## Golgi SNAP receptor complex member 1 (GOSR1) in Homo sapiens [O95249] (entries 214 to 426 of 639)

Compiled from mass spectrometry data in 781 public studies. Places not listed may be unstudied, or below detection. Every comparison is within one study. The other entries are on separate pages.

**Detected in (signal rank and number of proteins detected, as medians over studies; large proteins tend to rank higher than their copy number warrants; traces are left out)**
- hepatic stellate cells — rank 2900 of 6400 (1 study)
- primary hepatocytes — rank 2700 of 5400 (2 studies, 2500 to 2800)
- OECM-1 cells — rank 3000 of 6700 (1 study)
- liver — rank 2500 of 4900 (12 studies, middle half 2300 to 3200)
- endothelial colony forming cells — rank 3300 of 8300 (1 study)
- HEK293T cells — rank 3000 of 6700 (24 studies, middle half 2600 to 3200)
- HAP1 cells — rank 3100 of 7100 (9 studies, middle half 2700 to 3200)
- neurons — rank 2800 of 5800 (1 study)
- ES-2 cells — rank 2500 of 4800 (1 study)
- exocrine pancreas parenchyma — rank 2800 of 5900 (1 study)
- tumor — rank 2900 of 6200 (1 study)
- 1BR3-hTERT cells — rank 3100 of 7400 (1 study)
- soleus muscle — rank 2800 of 5800 (1 study)
- SK-N-SH cells (Homo sapiens with Severe acute respiratory syndrome coronavirus 2) — rank 2500 of 4600 (1 study)
- granulosa cells — rank 2500 of 4600 (3 studies, 1500 to 3000)
- SD-1 cells — rank 2800 of 5700 (1 study)
- stratum corneum — rank 2200 of 3500 (1 study)
- NIH:OVCAR-3 cells — rank 2600 of 4900 (1 study)
- cholangiocytes — rank 3200 of 7500 (1 study)
- urothelial cells (Homo sapiens with BK polyomavirus) — rank 3200 of 7500 (1 study)
- osteoblasts — rank 3100 of 7100 (1 study)
- MDA-MB-231 cells — rank 2800 of 5900 (18 studies, middle half 2000 to 3200)
- Hs 578T cells — rank 2800 of 5800 (1 study)
- KYSE-270 cells — rank 3400 of 8300 (1 study)
- double-positive cells — rank 2800 of 5800 (1 study)
- GP2d cells — rank 2900 of 6200 (1 study)
- SeAx cells — rank 2200 of 3500 (1 study)
- pancreatic duct-like organoids — rank 2700 of 5200 (2 studies, 2400 to 2900)
- SW480 cells — rank 3100 of 6900 (7 studies, 2600 to 4000)
- lentoid bodies — rank 3500 of 8700 (1 study)
- organotypic epidermis — rank 3000 of 6700 (1 study)
- BE(2)-C cells — rank 2700 of 5400 (2 studies, 1800 to 3700)
- OV231 cells — rank 3200 of 7200 (1 study)
- COR-L24 cells — rank 3400 of 8500 (1 study)
- giant cell tumor of bone cells — rank 3100 of 7000 (1 study)
- Ishikawa cells — rank 2700 of 5400 (2 studies, 2500 to 2900)
- CaOV3 cells — rank 2700 of 5000 (1 study)
- ERα-CALUX cells — rank 2600 of 4700 (1 study)
- UM-UC-3 cells — rank 2700 of 5200 (1 study)
- Flp-In T-REx 293 cells — rank 3400 of 8300 (1 study)
- LM3 cells — rank 2700 of 5300 (1 study)
- A549-ACE2 cells (Homo sapiens with Severe acute respiratory syndrome-related coronavirus) — rank 2800 of 5700 (1 study)
- MCF-7 cells — rank 3200 of 7000 (16 studies, middle half 3000 to 3700)
- HEK293 cells — rank 3100 of 7000 (34 studies, middle half 2600 to 3800)
- HBEC3-KT cells — rank 2600 of 4600 (1 study)
- RD cells — rank 3300 of 7700 (2 studies, 2800 to 3800)
- embryonic stem cells — rank 3200 of 7200 (5 studies, 2500 to 4300)
- AMO-1 cells — rank 2700 of 5300 (1 study)
- patient-derived tumoroids — rank 3100 of 6600 (1 study)
- MOLT-4 cells — rank 2800 of 5600 (2 studies, 2400 to 3300)
- SKM-1 cells — rank 2900 of 6000 (1 study)
- SK-MEL-2 cells — rank 3400 of 8000 (1 study)
- T-REx-293 cells — rank 3200 of 7100 (2 studies, 3000 to 3500)
- HPNE cells — rank 2700 of 4900 (1 study)
- iPSC-derived astrocytes (Homo sapiens with JC polyomavirus) — rank 3300 of 7600 (1 study)
- lung tumor — rank 2800 of 5300 (2 studies, 2300 to 3200)
- MEG-01 cells — rank 3300 of 7300 (2 studies, 2900 to 3700)
- EBC-1 cells — rank 3200 of 7100 (1 study)
- cartilage chondrocytes — rank 2100 of 3100 (1 study)
- ovarian clear cell carcinoma cells — rank 3000 of 6100 (1 study)
- KM12L4a cells — rank 2900 of 5600 (1 study)
- transplanted colon organoids — rank 3200 of 6700 (1 study)
- kidney — rank 2500 of 4200 (2 studies, 2400 to 2600)
- EGI-1 cells — rank 3000 of 5800 (1 study)
- U1 cells (Homo sapiens with Human immunodeficiency virus 1) — rank 3100 of 6400 (1 study)
- Caki-1 cells — rank 2300 of 3400 (1 study)
- pluripotent stem cells — rank 2900 of 5600 (1 study)
- cultured cancer cells — rank 3600 of 8300 (1 study)
- pancreatic tumor — rank 3500 of 8200 (2 studies, 2600 to 4500)
- Caki-2 cells — rank 2200 of 3300 (1 study)
- IGROV1 cells — rank 2800 of 5200 (1 study)
- NCI-H2030 cells — rank 3200 of 6500 (2 studies, 3000 to 3300)
- A673 cells — rank 3000 of 5900 (2 studies, 2500 to 3600)
- meibomian gland carcinoma cells — rank 2400 of 3800 (1 study)
- U937 cells — rank 3100 of 6100 (4 studies, 2700 to 3500)
- OKF6/TERT1 cells — rank 2500 of 4100 (1 study)
- LX-2 cells — rank 3400 of 7300 (2 studies, 3000 to 3800)
- iPSC-derived neurons — rank 3300 of 6900 (5 studies, 1900 to 5400)
- HK-2 cells — rank 2700 of 4600 (2 studies, 2500 to 2900)
- mesangial cells — rank 3300 of 6800 (1 study)
- A375R cells — rank 3000 of 5600 (1 study)
- OVCAR-3 cells — rank 3400 of 7300 (3 studies, 1300 to 4600)
- HSC-6 cells — rank 2300 of 3200 (1 study)
- H460 cells — rank 3200 of 6500 (1 study)
- HUVEC-CS cells — rank 3100 of 5900 (1 study)
- MOLM-13 cells — rank 3500 of 7600 (2 studies, 3400 to 3500)
- DKFZ-BT66 cells — rank 3000 of 5700 (1 study)
- colon goblet cells — rank 3300 of 6800 (1 study)
- SUM159PT cells — rank 3000 of 5500 (3 studies, 2500 to 3400)
- bone marrow mesenchymal stromal cells — rank 3100 of 5800 (1 study)
- THP-1 cells (Homo sapiens with Semliki Forest virus) — rank 2800 of 4900 (1 study)
- neural progenitor cells — rank 3400 of 7300 (3 studies, 2800 to 3800)
- A375 cells — rank 3100 of 6100 (11 studies, middle half 2700 to 3600)
- NB1 cells — rank 3700 of 8300 (2 studies)
- hepatocyte spheroids — rank 2400 of 3700 (1 study)
- differentiated neural progenitor cells — rank 3100 of 5900 (1 study)
- HCT-15 cells — rank 3000 of 5400 (1 study)
- GSC456 glioblastoma stem cells — rank 3400 of 7000 (1 study)
- monocytes — rank 2500 of 3900 (1 study)
- umbilical vein endothelial cells — rank 3100 of 5900 (3 studies, 3100 to 4100)
- colon mucosa — rank 2800 of 4600 (2 studies, 2700 to 2800)
- U251 cells — rank 3000 of 5400 (3 studies, 2300 to 3100)
- pheochromocytoma cells — rank 2500 of 3600 (1 study)
- skin — rank 2800 of 4700 (1 study)
- MDA-MB-468 cells — rank 3800 of 8800 (2 studies, 3700 to 3900)
- SW480 and SW620 cells — rank 2500 of 3700 (1 study)
- nasal mucosa — rank 2600 of 4000 (1 study)
- urothelial cells — rank 3600 of 7500 (1 study)
- CHME3 cells — rank 2500 of 3800 (1 study)
- MM6 cells — rank 3200 of 5900 (1 study)
- AsPC-1 cells — rank 3400 of 6700 (1 study)
- bone marrow stromal stem cells — rank 2500 of 3700 (1 study)
- head and neck squamous cell carcinoma tumor — rank 4000 of 9200 (1 study)
- RKO cells — rank 3300 of 6500 (6 studies, 1900 to 3700)
- colon — rank 2800 of 4600 (4 studies, 2400 to 3000)
- cancer cell lines — rank 3500 of 6900 (2 studies, 2800 to 4100)
- OPM-2 cells — rank 3700 of 8100 (1 study)
- renal proximal tubular epithelial cells (Homo sapiens with BK polyomavirus) — rank 3600 of 7500 (1 study)
- A549-hACE2 cells (Homo sapiens with Severe acute respiratory syndrome coronavirus 2) — rank 3400 of 6700 (1 study)
- iPSC-derived cardioids — rank 2800 of 4600 (1 study)
- A549-hACE2 cells — rank 3400 of 6700 (1 study)
- PC-3 cells — rank 3500 of 7200 (6 studies, 1800 to 5200)
- mesenchymal stem cells — rank 3300 of 6300 (3 studies, 1800 to 3800)
- EOL-1 cells — rank 3200 of 5900 (1 study)
- breast — rank 3400 of 6600 (2 studies, 3000 to 3800)
- frontal cortex — rank 3100 of 5500 (2 studies, 1900 to 4300)
- coronary artery endothelial cells — rank 2600 of 3900 (2 studies, 2200 to 3100)
- WM239A cells — rank 3500 of 7200 (1 study)
- kidney organoids — rank 2700 of 4200 (1 study)
- colorectal adenoma — rank 3300 of 6300 (2 studies, 3200 to 3400)
- osteosarcoma cells — rank 3500 of 7100 (1 study)
- NT2-D1 cells — rank 2900 of 4800 (1 study)
- kidney tubulointerstitium — rank 3500 of 6800 (1 study)
- iPSC-derived myoblasts — rank 3200 of 5700 (1 study)
- RPMI-8226 cells — rank 3300 of 6200 (2 studies, 2700 to 3900)
- Mono-Mac-6 cells — rank 3300 of 6000 (1 study)
- AC16 cells — rank 3400 of 6500 (2 studies, 3300 to 3500)
- colon cancer cells — rank 3300 of 6100 (1 study)
- HaCaT cells — rank 3700 of 7500 (4 studies, 2600 to 4600)
- MCF10A cells — rank 3700 of 7300 (4 studies, 2800 to 4400)
- HFF-1 cells — rank 3100 of 5400 (3 studies, 2800 to 4900)
- AML cells — rank 3300 of 6000 (3 studies, 2900 to 4100)
- lung — rank 3700 of 7300 (4 studies, 1800 to 3800)
- VL-17A cells — rank 3400 of 6100 (1 study)
- peripheral blood mononuclear cells — rank 3400 of 6100 (4 studies, 3300 to 4200)
- colon organoids — rank 3700 of 7500 (1 study)
- prefrontal cortex — rank 4000 of 8500 (1 study)
- MKL-1 cells (Homo sapiens with Merkel cell polyomavirus) — rank 2700 of 3900 (1 study)
- adrenal gland — rank 3600 of 6900 (2 studies, 2400 to 4800)
- renal proximal tubular epithelial cells — rank 3800 of 7500 (1 study)
- SIG-M5 cells — rank 3300 of 5800 (1 study)
- K562 cells — rank 3400 of 6200 (16 studies, middle half 3100 to 3800)
- T cells — rank 2700 of 3900 (2 studies, 1900 to 3500)
- HFFF2 cells — rank 3600 of 6700 (1 study)
- cervical squamous cell carcinoma cells — rank 3500 of 6300 (1 study)
- SW1463 cells — rank 4000 of 8600 (1 study)
- acute myeloid leukemia cells — rank 2900 of 4300 (1 study)
- GAMG cells — rank 3600 of 7000 (2 studies, 3500 to 3800)
- MEL202 R625G-DEG cells — rank 3900 of 7900 (1 study)
- OVSAHO cells — rank 3100 of 5000 (1 study)
- glioblastoma cells — rank 3700 of 7200 (3 studies, 1800 to 3800)
- dermal lymphatic endothelial cells — rank 3000 of 4600 (1 study)
- HEK293T cells (Homo sapiens with Severe acute respiratory syndrome coronavirus 2) — rank 3200 of 5200 (1 study)
- AGS cells — rank 3200 of 5300 (3 studies, 3000 to 3900)
- H9 embryonic stem cells — rank 3000 of 4600 (1 study)
- naive pluripotent stem cells — rank 2900 of 4300 (1 study)
- HL-60 cells — rank 3300 of 5700 (3 studies, 2800 to 3700)
- A549 cells (Homo sapiens with Severe acute respiratory syndrome coronavirus 2) — rank 3000 of 4500 (3 studies, 1800 to 3200)
- AC16 cells (Homo sapiens with Severe acute respiratory syndrome coronavirus 2) — rank 2900 of 4400 (1 study)
- telencephalic organoids — rank 3400 of 5900 (1 study)
- KURAMOCHI cells — rank 3100 of 5100 (1 study)
- HepAD38 cells — rank 2900 of 4400 (1 study)
- MelJuSo cells — rank 3600 of 6700 (1 study)
- SK-MEL-239 cells — rank 3000 of 4700 (1 study)
- tumor pericytes — rank 3300 of 5600 (1 study)
- ML-2 cells — rank 3400 of 5800 (1 study)
- left ventricle — rank 3600 of 6700 (2 studies, 3300 to 4000)
- endothelial cells — rank 2900 of 4300 (1 study)
- fibroblasts (Homo sapiens with Murine respirovirus) — rank 3800 of 7300 (1 study)
- SK-N-BE(2) cells — rank 3600 of 6600 (2 studies, 3600 to 3700)
- brain microvascular endothelial cells — rank 3600 of 6500 (2 studies, 3200 to 4000)
- JeKo-1 cells — rank 3300 of 5500 (1 study)
- neural stem cells — rank 4100 of 8400 (2 studies, 3800 to 4400)
- NB4 cells — rank 3500 of 6000 (1 study)
- medulloblastoma tumor — rank 4200 of 8300 (1 study)
- iPSC-derived neuronal cells — rank 4000 of 7600 (1 study)
- A2780 cells — rank 3900 of 7300 (3 studies, 2600 to 4900)
- OCI-AML5 cells — rank 3500 of 5900 (1 study)
- HFFF2 cells (Homo sapiens with Human betaherpesvirus 5) — rank 3800 of 6800 (1 study)
- peripheral blood AML blasts — rank 3400 of 5500 (1 study)
- OCI-AML2 cells — rank 3600 of 6100 (1 study)
- ME-1 cells — rank 3500 of 5800 (1 study)
- melanoma — rank 4000 of 7300 (3 studies, 2900 to 5100)
- cerebral organoids — rank 3900 of 7200 (4 studies, 3300 to 4700)
- PL-21 cells — rank 3500 of 5700 (1 study)
- RS4;11 cells — rank 3600 of 5800 (1 study)
- K029A cells — rank 3700 of 6300 (1 study)
- TEX cells — rank 3800 of 6800 (1 study)
- right atrium — rank 3400 of 5300 (1 study)
- PLB-985 cells — rank 3600 of 5900 (1 study)
- peripheral blood leukemia cells — rank 3500 of 5600 (3 studies, 3200 to 3600)
- placenta barrier model — rank 4000 of 7000 (1 study)
- HFFF-TERT fibroblasts (Homo sapiens with Human betaherpesvirus 5) — rank 4200 of 7800 (1 study)
- PEO1 cells — rank 3700 of 6300 (1 study)
- UT-7 cells — rank 3600 of 5900 (1 study)
- HFFF-TERT fibroblasts (Homo sapiens with human cytomegalovirus) — rank 3600 of 5800 (1 study)
- OCI-AML3 cells — rank 3400 of 5100 (2 studies, 2600 to 4100)
- NCI-H660 cells — rank 4600 of 9500 (1 study)
- RCC4 cells — rank 3800 of 6300 (1 study)
- liver sinusoidal endothelial cells — rank 4000 of 6800 (1 study)
- bronchial epithelial cells — rank 3500 of 5500 (1 study)
- dermal microvascular endothelial cells — rank 3900 of 6700 (2 studies, 3700 to 4100)
- iPSC-derived cardiac cells — rank 4000 of 6800 (1 study)